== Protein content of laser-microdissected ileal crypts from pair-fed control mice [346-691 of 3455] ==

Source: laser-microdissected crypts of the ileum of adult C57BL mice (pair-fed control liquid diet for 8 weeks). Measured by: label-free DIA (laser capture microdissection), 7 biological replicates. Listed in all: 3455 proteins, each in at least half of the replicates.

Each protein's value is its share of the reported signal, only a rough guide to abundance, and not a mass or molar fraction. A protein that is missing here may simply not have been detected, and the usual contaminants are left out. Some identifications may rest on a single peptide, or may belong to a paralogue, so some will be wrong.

Spint2, Kunitz-type protease inhibitor 2 [Q9WU03]  0.032%, detected in 6 of 7
Rab2a, Ras-related protein Rab-2A [P53994]  0.032%
Sfxn1, Sideroflexin-1 [Q99JR1]  0.032%
Tufm, Elongation factor Tu, mitochondrial [Q8BFR5]  0.032%
Fam3d, Protein FAM3D [P97805]  0.032%
Myl9, Myosin regulatory light polypeptide 9 [Q9CQ19]  0.032%
Cnnm4, Metal transporter CNNM4 [Q69ZF7]  0.031%
Mptx1, Mucosal pentraxin [Q8R1M8]  0.031%
Hbb-b1, Hemoglobin subunit beta-1 [P02088]  0.031%
Slc25a12, Electrogenic aspartate/glutamate antiporter SLC25A12, mitochondrial [Q8BH59]  0.031%
Nptn, Neuroplastin [P97300]  0.031%
Hspa1l, Heat shock 70 kDa protein 1-like [P16627]  0.031%
Cct6a, T-complex protein 1 subunit zeta [P80317]  0.031%
Tmpo, Lamina-associated polypeptide 2, isoforms beta/delta/epsilon/gamma [Q61029]  0.031%
Gfpt1, Glutamine--fructose-6-phosphate aminotransferase [isomerizing] 1 [P47856]  0.031%
Bdh1, D-beta-hydroxybutyrate dehydrogenase, mitochondrial [Q80XN0]  0.03%
Bsg, Basigin [P18572]  0.03%
Des, Desmin [P31001]  0.03%
Tmco1, Calcium load-activated calcium channel [Q921L3]  0.03%
Ddx3x, ATP-dependent RNA helicase DDX3X [Q62167]  0.03%
Idh1, Isocitrate dehydrogenase [NADP] cytoplasmic [O88844]  0.03%
Mocs3, Adenylyltransferase and sulfurtransferase MOCS3 [A2BDX3]  0.03%
Calr, Calreticulin [P14211]  0.03%
Copb1, Coatomer subunit beta [Q9JIF7]  0.03%
Rps23, Small ribosomal subunit protein uS12 [P62267]  0.03%
Eif3c, Eukaryotic translation initiation factor 3 subunit C [Q8R1B4]  0.029%
Kpnb1, Importin subunit beta-1 [P70168]  0.029%
Arhgap1, Rho GTPase-activating protein 1 [Q5FWK3]  0.029%
Tubb3, Tubulin beta-3 chain [Q9ERD7]  0.029%
Fkbp11, Peptidyl-prolyl cis-trans isomerase FKBP11 [Q9D1M7]  0.029%
Fabp5, Fatty acid-binding protein 5 [Q05816]  0.029%
Pon3, Serum paraoxonase/lactonase 3 [Q62087]  0.029%
Arl1, ADP-ribosylation factor-like protein 1 [P61211]  0.029%
Sec11c, Signal peptidase complex catalytic subunit SEC11C [Q9D8V7]  0.029%
Anxa13, Annexin A13 [Q99JG3]  0.028%
Sacm1l, Phosphatidylinositol-3-phosphatase SAC1 [Q9EP69]  0.028%
Tpm3, Tropomyosin alpha-3 chain [P21107]  0.028%
H2ax, Histone H2AX [P27661]  0.028%
Hyou1, Hypoxia up-regulated protein 1 [Q9JKR6]  0.028%
Chchd3, MICOS complex subunit Mic19 [Q9CRB9]  0.028%
Tapbp, Tapasin [Q9R233]  0.028%
Tpr, Nucleoprotein TPR [F6ZDS4]  0.028%
Pdxdc1, Pyridoxal-dependent decarboxylase domain-containing protein 1 [Q99K01]  0.028%
Tmem30b, Cell cycle control protein 50B [Q8BHG3]  0.028%
Tomm70, Mitochondrial import receptor subunit TOM70 [Q9CZW5]  0.028%
Cps1, Carbamoyl-phosphate synthase [ammonia], mitochondrial [Q8C196]  0.028%
Mfn1, Mitofusin-1 [Q811U4]  0.028%
Apmap, Adipocyte plasma membrane-associated protein [Q9D7N9]  0.028%
Prpf8, Pre-mRNA-processing-splicing factor 8 [Q99PV0]  0.028%
Anxa5, Annexin A5 [P48036]  0.028%
Cd44, CD44 antigen [P15379]  0.027%
Acin1, Apoptotic chromatin condensation inducer in the nucleus [Q9JIX8]  0.027%
Arf4, ADP-ribosylation factor 4 [P61750]  0.027%
Galnt7, N-acetylgalactosaminyltransferase 7 [Q80VA0]  0.027%
Rab3a, Ras-related protein Rab-3A [P63011]  0.027%
Uqcrc2, Cytochrome b-c1 complex subunit 2, mitochondrial [Q9DB77]  0.027%
Ppl, Periplakin [Q9R269]  0.027%
Rab1b, Ras-related protein Rab-1B [Q9D1G1]  0.027%
Vcl, Vinculin [Q64727]  0.027%
Eea1, Early endosome antigen 1 [Q8BL66]  0.027%
Hnrnpk, Heterogeneous nuclear ribonucleoprotein K [P61979]  0.027%
Ebp, 3-beta-hydroxysteroid-Delta(8),Delta(7)-isomerase [P70245]  0.027%
Tmem167a, Protein kish-A [Q9CR64]  0.027%
Rpl9, Large ribosomal subunit protein uL6 [P51410]  0.026%
Pof1b, Protein POF1B [Q8K4L4]  0.026%
Preb, Guanine nucleotide-exchange factor SEC12 [Q9WUQ2]  0.026%
Rpsa, Small ribosomal subunit protein uS2 [P14206]  0.026%
Vcp, Transitional endoplasmic reticulum ATPase [Q01853]  0.026%
Psme2, Proteasome activator complex subunit 2 [P97372]  0.026%
Man2a1, Alpha-mannosidase 2 [P27046]  0.026%
Snrnp200, U5 small nuclear ribonucleoprotein 200 kDa helicase [Q6P4T2]  0.026%
Ckap4, Cytoskeleton-associated protein 4 [Q8BMK4]  0.026%
Atad3a, ATPase family AAA domain-containing protein 3A [Q925I1]  0.026%
Apoa4, Apolipoprotein A-IV [P06728]  0.026%
Psmc1, 26S proteasome regulatory subunit 4 [P62192]  0.026%
Eef1d, Elongation factor 1-delta [P57776]  0.026%
Top1, DNA topoisomerase 1 [Q04750]  0.026%
Glrx3, Glutaredoxin-3 [Q9CQM9]  0.026%
Ankrd16, Ankyrin repeat domain-containing protein 16 [A2AS55]  0.026%
B4galnt1, Beta-1,4 N-acetylgalactosaminyltransferase 1 [Q09200]  0.026%
Slc25a20, Mitochondrial carnitine/acylcarnitine carrier protein [Q9Z2Z6]  0.025%
Pdlim1, PDZ and LIM domain protein 1 [O70400]  0.025%
Emilin1, EMILIN-1 [Q99K41]  0.025%
Tasor2, Protein TASOR 2 [Q5DTT3]  0.025%
Tm9sf3, Transmembrane 9 superfamily member 3 [Q9ET30]  0.025%
Hnrnpa3, Heterogeneous nuclear ribonucleoprotein A3 [Q8BG05]  0.025%
Srcin1, SRC kinase signaling inhibitor 1 [Q9QWI6]  0.025%
Vat1, Synaptic vesicle membrane protein VAT-1 homolog [Q62465]  0.025%
Maob, Amine oxidase [flavin-containing] B [Q8BW75]  0.025%
Ran, GTP-binding nuclear protein Ran [P62827]  0.025%
Pkp2, Plakophilin-2 [Q9CQ73]  0.025%
Hsd11b1, 11-beta-hydroxysteroid dehydrogenase 1 [P50172]  0.025%
Fhl1, Four and a half LIM domains protein 1 [P97447]  0.025%
Gcn1, Stalled ribosome sensor GCN1 [E9PVA8]  0.025%
Ap1b1, AP-1 complex subunit beta-1 [O35643]  0.025%
Lonp1, Lon protease homolog, mitochondrial [Q8CGK3]  0.025%
Mpc2, Mitochondrial pyruvate carrier 2 [Q9D023]  0.025%
Cox6b1, Cytochrome c oxidase subunit 6B1 [P56391]  0.025%
Dhrs7, Dehydrogenase/reductase SDR family member 7 [Q9CXR1]  0.025%
Myh10, Myosin-10 [Q61879]  0.025%
Psmc4, 26S proteasome regulatory subunit 6B [P54775]  0.025%
Cct8, T-complex protein 1 subunit theta [P42932]  0.025%
Cept1, Choline/ethanolaminephosphotransferase 1 [Q8BGS7]  0.025%
Rab18, Ras-related protein Rab-18 [P35293]  0.025%
Glg1, Golgi apparatus protein 1 [Q61543]  0.025%
Coa3, Cytochrome c oxidase assembly factor 3 homolog, mitochondrial [Q9D2R6]  0.025%
Pura, Transcriptional activator protein Pur-alpha [P42669]  0.024%
Cir1, Corepressor interacting with RBPJ 1 [Q9DA19]  0.024%
Rack1, Small ribosomal subunit protein RACK1 [P68040]  0.024%
Soat1, Sterol O-acyltransferase 1 [Q61263]  0.024%
Tecr, Very-long-chain enoyl-CoA reductase [Q9CY27]  0.024%
Nup210, Nuclear pore membrane glycoprotein 210 [Q9QY81]  0.024%
Nid1, Nidogen-1 [P10493]  0.024%
Aldh2, Aldehyde dehydrogenase, mitochondrial [P47738]  0.024%
Ubtf, Nucleolar transcription factor 1 [P25976]  0.024%
Arl8b, ADP-ribosylation factor-like protein 8B [Q9CQW2]  0.024%
Myo1d, Unconventional myosin-Id [Q5SYD0]  0.024%
Macf1, Microtubule-actin cross-linking factor 1, isoforms 1/2/3/4 [Q9QXZ0]  0.024%
Eftud2, 116 kDa U5 small nuclear ribonucleoprotein component [O08810]  0.024%
Naaladl1, Aminopeptidase NAALADL1 [Q7M758]  0.024%
Myo5b, Unconventional myosin-Vb [P21271]  0.024%
Pgrmc2, Membrane-associated progesterone receptor component 2 [Q80UU9]  0.024%
Acsl6, Long-chain-fatty-acid--CoA ligase 6 [Q91WC3]  0.024%
Hnrnpd, Heterogeneous nuclear ribonucleoprotein D0 [Q60668]  0.024%
Psmc3, 26S proteasome regulatory subunit 6A [O88685]  0.024%
Cpt1a, Carnitine O-palmitoyltransferase 1, liver isoform [P97742]  0.024%
Vapa, Vesicle-associated membrane protein-associated protein A [Q9WV55]  0.023%
H2-Eb1, H-2 class II histocompatibility antigen, E-S beta chain [P04231]  0.023%
Ugt1a7, UDP-glucuronosyltransferase 1A7 [Q6ZQM8]  0.023%
Rps17, Small ribosomal subunit protein eS17 [P63276]  0.023%
Lamb1, Laminin subunit beta-1 [P02469]  0.023%
Mtdh, Protein LYRIC [Q80WJ7]  0.023%
P01878, Ig alpha chain C region  0.023%
Raly, RNA-binding protein Raly [Q64012]  0.023%
Afg3l2, Mitochondrial inner membrane m-AAA protease component AFG3L2 [Q8JZQ2]  0.023%
Carmil1, F-actin-uncapping protein LRRC16A [Q6EDY6]  0.023%
Ilvbl, 2-hydroxyacyl-CoA lyase 2 [Q8BU33]  0.023%
Atp13a1, Endoplasmic reticulum transmembrane helix translocase [Q9EPE9]  0.023%
Iars1, Isoleucine--tRNA ligase, cytoplasmic [Q8BU30]  0.023%
Top2a, DNA topoisomerase 2-alpha [Q01320]  0.023%
Lclat1, Lysocardiolipin acyltransferase 1 [Q3UN02]  0.023%
Bak1, Bcl-2 homologous antagonist/killer [O08734]  0.023%
Eef1b, Elongation factor 1-beta [O70251]  0.023%
Mtnd4, NADH-ubiquinone oxidoreductase chain 4 [P03911]  0.023%
Tln1, Talin-1 [P26039]  0.023%
Kif5a, Kinesin heavy chain isoform 5A [P33175]  0.023%
Fus, RNA-binding protein FUS [P56959]  0.023%
Ruvbl1, RuvB-like 1 [P60122]  0.023%
Ruvbl2, RuvB-like 2 [Q9WTM5]  0.023%
Myo9b, Unconventional myosin-IXb [Q9QY06]  0.023%
Cad, Multifunctional protein CAD [B2RQC6]  0.023%
Acsl5, Long-chain-fatty-acid--CoA ligase 5 [Q8JZR0]  0.023%
Sfn, 14-3-3 protein sigma [O70456]  0.022%
Tmem33, Transmembrane protein 33 [Q9CR67]  0.022%
Cyp51a1, Lanosterol 14-alpha demethylase [Q8K0C4]  0.022%
Ywhah, 14-3-3 protein eta [P68510]  0.022%
Hacd3, Very-long-chain (3R)-3-hydroxyacyl-CoA dehydratase 3 [Q8K2C9]  0.022%
Anxa7, Annexin A7 [Q07076]  0.022%
Samm50, Sorting and assembly machinery component 50 homolog [Q8BGH2]  0.022%
Arg1, Arginase-1 [Q61176]  0.022%
Chdh, Choline dehydrogenase, mitochondrial [Q8BJ64]  0.022%
As3mt, Arsenite methyltransferase [Q91WU5]  0.022%
Pafah1b1, Platelet-activating factor acetylhydrolase IB subunit beta [P63005]  0.022%
Myadm, Myeloid-associated differentiation marker [O35682]  0.022%
Hm13, Signal peptide peptidase [Q9D8V0]  0.022%
Col18a1, Collagen alpha-1(XVIII) chain [P39061]  0.022%
Hsd11b2, 11-beta-hydroxysteroid dehydrogenase type 2 [P51661]  0.022%
Cdc5l, Cell division cycle 5-like protein [Q6A068]  0.022%
Hnrnpul2, Heterogeneous nuclear ribonucleoprotein U-like protein 2 [Q00PI9]  0.022%
Gpd1l, Glycerol-3-phosphate dehydrogenase 1-like protein [Q3ULJ0]  0.022%
Anxa3, Annexin A3 [O35639]  0.022%
Surf4, Surfeit locus protein 4 [Q64310]  0.022%
Ddx21, Nucleolar RNA helicase 2 [Q9JIK5]  0.022%
Myo7b, Unconventional myosin-VIIb [Q99MZ6]  0.022%
Tkt, Transketolase [P40142]  0.022%
Hspd1, 60 kDa heat shock protein, mitochondrial [P63038]  0.022%
Smc1a, Structural maintenance of chromosomes protein 1A [Q9CU62]  0.022%
Erp44, Endoplasmic reticulum resident protein 44 [Q9D1Q6]  0.022%
Eef1g, Elongation factor 1-gamma [Q9D8N0]  0.022%
Nsdhl, Sterol-4-alpha-carboxylate 3-dehydrogenase, decarboxylating [Q9R1J0]  0.022%
Lama4, Laminin subunit alpha-4 [P97927]  0.022%
Pkm, Pyruvate kinase PKM [P52480]  0.021%
Hspa1b/Hspa1a, Heat shock 70 kDa protein 1B [P17879]  0.021%
Dstn, Destrin [Q9R0P5]  0.021%
Myo6, Unconventional myosin-VI [Q64331]  0.021%
Rpl18a, Large ribosomal subunit protein eL20 [P62717]  0.021%
Supt16h, FACT complex subunit SPT16 [Q920B9]  0.021%
Hsd17b12, Very-long-chain 3-oxoacyl-CoA reductase [O70503]  0.021%
Enpep, Glutamyl aminopeptidase [P16406]  0.021%
Cand1, Cullin-associated NEDD8-dissociated protein 1 [Q6ZQ38]  0.021%
L1cam, Neural cell adhesion molecule L1 [P11627]  0.021%
Abcb1a, ATP-dependent translocase ABCB1 [P21447]  0.021%
Rpl31, Large ribosomal subunit protein eL31 [P62900]  0.021%
Rps7, Small ribosomal subunit protein eS7 [P62082]  0.021%
Rps12, Small ribosomal subunit protein eS12 [P63323]  0.021%
Rars1, Arginine--tRNA ligase, cytoplasmic [Q9D0I9]  0.021%
Rps27l, Small ribosomal subunit protein eS27-like [Q6ZWY3]  0.021%
Lama5, Laminin subunit alpha-5 [Q61001]  0.021%
Cd9, CD9 antigen [P40240]  0.021%
Srprb, Signal recognition particle receptor subunit beta [P47758]  0.021%
Rps5, Small ribosomal subunit protein uS7 [P97461]  0.021%
Slc25a23, Mitochondrial adenyl nucleotide antiporter SLC25A23 [Q6GQS1]  0.021%
Hadhb, Trifunctional enzyme subunit beta, mitochondrial [Q99JY0]  0.021%
Rbm39, RNA-binding protein 39 [Q8VH51]  0.021%
Tram1, Translocating chain-associated membrane protein 1 [Q91V04]  0.021%
Alg8, Dolichyl pyrophosphate Glc1Man9GlcNAc2 alpha-1,3-glucosyltransferase [Q6P8H8]  0.021%
Psmc2, 26S proteasome regulatory subunit 7 [P46471]  0.02%
Fam241b, Protein FAM241B [Q9D882]  0.02%
Rpl26, Large ribosomal subunit protein uL24 [P61255]  0.02%
Gnai3, Guanine nucleotide-binding protein G(i) subunit alpha-3 [Q9DC51]  0.02%
Glyr1, Cytokine-like nuclear factor N-PAC [Q922P9]  0.02%
Clint1, Clathrin interactor 1 [Q99KN9]  0.02%
Etfdh, Electron transfer flavoprotein-ubiquinone oxidoreductase, mitochondrial [Q921G7]  0.02%
Ergic1, Endoplasmic reticulum-Golgi intermediate compartment protein 1 [Q9DC16]  0.02%
Sfpq, Splicing factor, proline- and glutamine-rich [Q8VIJ6]  0.02%
Tchp, Trichoplein keratin filament-binding protein [Q3TVW5]  0.02%
Atrx, Transcriptional regulator ATRX [Q61687]  0.02%
Ldha, L-lactate dehydrogenase A chain [P06151]  0.02%
Rab3d, Ras-related protein Rab-3D [P35276]  0.02%
Slc25a22, Mitochondrial glutamate carrier 1 [Q9D6M3]  0.02%
Sec22b, Vesicle-trafficking protein SEC22b [O08547]  0.02%
Chd4, Chromodomain-helicase-DNA-binding protein 4 [Q6PDQ2]  0.02%
Pkp1, Plakophilin-1 [P97350]  0.02%
Hsd17b4, Peroxisomal multifunctional enzyme type 2 [P51660]  0.019%
Fgg, Fibrinogen gamma chain [Q8VCM7]  0.019%
Zmpste24, CAAX prenyl protease 1 homolog [Q80W54]  0.019%
Dcn, Decorin [P28654]  0.019%
Atp2b1, Plasma membrane calcium-transporting ATPase 1 [G5E829]  0.019%
Opa1, Dynamin-like GTPase OPA1, mitochondrial [P58281]  0.019%
Smc3, Structural maintenance of chromosomes protein 3 [Q9CW03]  0.019%
Mtx1, Metaxin-1 [P47802]  0.019%
Eprs1, Bifunctional glutamate/proline--tRNA ligase [Q8CGC7]  0.019%
Armc10, Armadillo repeat-containing protein 10 [Q9D0L7]  0.019%
Ctnnb1, Catenin beta-1 [Q02248]  0.019%
Ehd4, EH domain-containing protein 4 [Q9EQP2]  0.019%
Nucb1, Nucleobindin-1 [Q02819]  0.019%
Snu13, NHP2-like protein 1 [Q9D0T1]  0.019%
Rps28, Small ribosomal subunit protein eS28 [P62858]  0.019%
Magt1, Dolichyl-diphosphooligosaccharide--protein glycosyltransferase subunit MAGT1 [Q9CQY5]  0.019%
Ssrp1, FACT complex subunit SSRP1 [Q08943]  0.019%
Tbrg4, FAST kinase domain-containing protein 4 [Q91YM4]  0.019%
Alg5, Dolichyl-phosphate beta-glucosyltransferase [Q9DB25]  0.019%
Pfn1, Profilin-1 [P62962]  0.019%
Sdhb, Succinate dehydrogenase [ubiquinone] iron-sulfur subunit, mitochondrial [Q9CQA3]  0.019%
Nop58, Nucleolar protein 58 [Q6DFW4]  0.019%
Abcd3, ATP-binding cassette sub-family D member 3 [P55096]  0.019%
Pcbp1, Poly(rC)-binding protein 1 [P60335]  0.018%
Itih1, Inter-alpha-trypsin inhibitor heavy chain H1 [Q61702]  0.018%
Ndufa8, NADH dehydrogenase [ubiquinone] 1 alpha subcomplex subunit 8 [Q9DCJ5]  0.018%
Cct3, T-complex protein 1 subunit gamma [P80318]  0.018%
Wdr1, WD repeat-containing protein 1 [O88342]  0.018%
Sfxn3, Sideroflexin-3 [Q91V61]  0.018%
Top2b, DNA topoisomerase 2-beta [Q64511]  0.018%
Farp1, FERM, ARHGEF and pleckstrin domain-containing protein 1 [F8VPU2]  0.018%
Khsrp, Far upstream element-binding protein 2 [Q3U0V1]  0.018%
Clta, Clathrin light chain A [O08585]  0.018%
Ehd2, EH domain-containing protein 2 [Q8BH64]  0.018%
Mtnd1, NADH-ubiquinone oxidoreductase chain 1 [P03888]  0.018%
Emc1, ER membrane protein complex subunit 1 [Q8C7X2]  0.018%
Fbll1, RNA 2'-O-methyltransferase FBLL1 [Q80WS3]  0.018%
Psmd11, 26S proteasome non-ATPase regulatory subunit 11 [Q8BG32]  0.018%
Gng12, Guanine nucleotide-binding protein G(I)/G(S)/G(O) subunit gamma-12 [Q9DAS9]  0.018%
Cul3, Cullin-3 [Q9JLV5]  0.018%
Gsdma, Gasdermin-A [Q9EST1]  0.018%
Psmc6, 26S proteasome regulatory subunit 10B [P62334]  0.018%
Ermp1, Endoplasmic reticulum metallopeptidase 1 [Q3UVK0]  0.018%
Reep6, Receptor expression-enhancing protein 6 [Q9JM62]  0.018%
Ap2m1, AP-2 complex subunit mu [P84091]  0.018%
Pml, Protein PML [Q60953]  0.018%
Hsd17b11, Estradiol 17-beta-dehydrogenase 11 [Q9EQ06]  0.018%
Hal, Histidine ammonia-lyase [P35492]  0.018%
Nnt, NAD(P) transhydrogenase, mitochondrial [Q61941]  0.018%, detected in 4 of 7
F11r, Junctional adhesion molecule A [O88792]  0.018%
Esyt1, Extended synaptotagmin-1 [Q3U7R1]  0.018%
Rab3c, Ras-related protein Rab-3C [P62823]  0.018%
Fbl, rRNA 2'-O-methyltransferase fibrillarin [P35550]  0.018%
Sf3b1, Splicing factor 3B subunit 1 [Q99NB9]  0.018%
Arpc4, Actin-related protein 2/3 complex subunit 4 [P59999]  0.018%
Plcb3, 1-phosphatidylinositol 4,5-bisphosphate phosphodiesterase beta-3 [P51432]  0.018%
Slc35c1, GDP-fucose transporter 1 [Q8BLX4]  0.018%
Cmpk1, UMP-CMP kinase [Q9DBP5]  0.018%
Vps35, Vacuolar protein sorting-associated protein 35 [Q9EQH3]  0.018%
Ndufa9, NADH dehydrogenase [ubiquinone] 1 alpha subcomplex subunit 9, mitochondrial [Q9DC69]  0.018%
Psme1, Proteasome activator complex subunit 1 [P97371]  0.018%
Ndufb10, NADH dehydrogenase [ubiquinone] 1 beta subcomplex subunit 10 [Q9DCS9]  0.018%
Srsf1, Serine/arginine-rich splicing factor 1 [Q6PDM2]  0.018%
Uso1, General vesicular transport factor p115 [Q9Z1Z0]  0.018%
Pls1, Plastin-1 [Q3V0K9]  0.017%
Kras, GTPase KRas [P32883]  0.017%
Mgst3, Glutathione S-transferase 3, mitochondrial [Q9CPU4]  0.017%
Aoc3, Amine oxidase [copper-containing] 3 [O70423]  0.017%
Psmc5, 26S proteasome regulatory subunit 8 [P62196]  0.017%
Cox5a, Cytochrome c oxidase subunit 5A, mitochondrial [P12787]  0.017%
Slmap, Sarcolemmal membrane-associated protein [Q3URD3]  0.017%
Irgm1, Immunity-related GTPase family M protein 1 [Q60766]  0.017%
Psma4, Proteasome subunit alpha type-4 [Q9R1P0]  0.017%
Ezr, Ezrin [P26040]  0.017%
Hnrnpf, Heterogeneous nuclear ribonucleoprotein F [Q9Z2X1]  0.017%
Rab5a, Ras-related protein Rab-5A [Q9CQD1]  0.017%
Eif3a, Eukaryotic translation initiation factor 3 subunit A [P23116]  0.017%
Anxa1, Annexin A1 [P10107]  0.017%
Slc25a1, Tricarboxylate transport protein, mitochondrial [Q8JZU2]  0.017%
Dpt, Dermatopontin [Q9QZZ6]  0.017%
Psap, Prosaposin [Q61207]  0.017%
Eif6, Eukaryotic translation initiation factor 6 [O55135]  0.017%
Mcm3, DNA replication licensing factor MCM3 [P25206]  0.017%
Ddx1, ATP-dependent RNA helicase DDX1 [Q91VR5]  0.017%
Ndufb8, NADH dehydrogenase [ubiquinone] 1 beta subcomplex subunit 8, mitochondrial [Q9D6J5]  0.017%
Ppp2r1a, Serine/threonine-protein phosphatase 2A 65 kDa regulatory subunit A alpha isoform [Q76MZ3]  0.017%
Dcakd, Dephospho-CoA kinase domain-containing protein [Q8BHC4]  0.017%
Sdc4, Syndecan-4 [O35988]  0.017%
Slc16a1, Monocarboxylate transporter 1 [P53986]  0.017%
Sort1, Sortilin [Q6PHU5]  0.017%
Tmx1, Thioredoxin-related transmembrane protein 1 [Q8VBT0]  0.017%
Rad21, Double-strand-break repair protein rad21 homolog [Q61550]  0.017%
Cpne3, Copine-3 [Q8BT60]  0.017%
Map3k3, Mitogen-activated protein kinase kinase kinase 3 [Q61084]  0.017%
Actn1, Alpha-actinin-1 [Q7TPR4]  0.017%
Iqgap2, Ras GTPase-activating-like protein IQGAP2 [Q3UQ44]  0.017%
Kif5b, Kinesin-1 heavy chain [Q61768]  0.017%
Psmd14, 26S proteasome non-ATPase regulatory subunit 14 [O35593]  0.017%
Tpm4, Tropomyosin alpha-4 chain [Q6IRU2]  0.017%
Uba1, Ubiquitin-like modifier-activating enzyme 1 [Q02053]  0.017%
H2-Aa, H-2 class II histocompatibility antigen, A-B alpha chain [P14434]  0.017%
Dhx15, ATP-dependent RNA helicase DHX15 [O35286]  0.017%
Pzp, Pregnancy zone protein [Q61838]  0.017%
Fga, Fibrinogen alpha chain [E9PV24]  0.017%
Ogdh, 2-oxoglutarate dehydrogenase complex component E1 [Q60597]  0.017%
Lamtor1, Ragulator complex protein LAMTOR1 [Q9CQ22]  0.016%
Galnt12, Polypeptide N-acetylgalactosaminyltransferase 12 [Q8BGT9]  0.016%
Psmd13, 26S proteasome non-ATPase regulatory subunit 13 [Q9WVJ2]  0.016%
Cdk9, Cyclin-dependent kinase 9 [Q99J95]  0.016%
S100a10, Protein S100-A10 [P08207]  0.016%
Ndufs3, NADH dehydrogenase [ubiquinone] iron-sulfur protein 3, mitochondrial [Q9DCT2]  0.016%
Itga2, Integrin alpha-2 [Q62469]  0.016%
Serpinb1a, Leukocyte elastase inhibitor A [Q9D154]  0.016%
Nup155, Nuclear pore complex protein Nup155 [Q99P88]  0.016%
Hdlbp, Vigilin [Q8VDJ3]  0.016%
Ltbp4, Latent-transforming growth factor beta-binding protein 4 [Q8K4G1]  0.016%, detected in 6 of 7
Lars1, Leucine--tRNA ligase, cytoplasmic [Q8BMJ2]  0.016%
Srp68, Signal recognition particle subunit SRP68 [Q8BMA6]  0.016%
Tomm22, Mitochondrial import receptor subunit TOM22 homolog [Q9CPQ3]  0.016%
Hspa2, Heat shock-related 70 kDa protein 2 [P17156]  0.016%
Fn1, Fibronectin [P11276]  0.016%
Hnf4a, Hepatocyte nuclear factor 4-alpha [P49698]  0.016%
Arf6, ADP-ribosylation factor 6 [P62331]  0.016%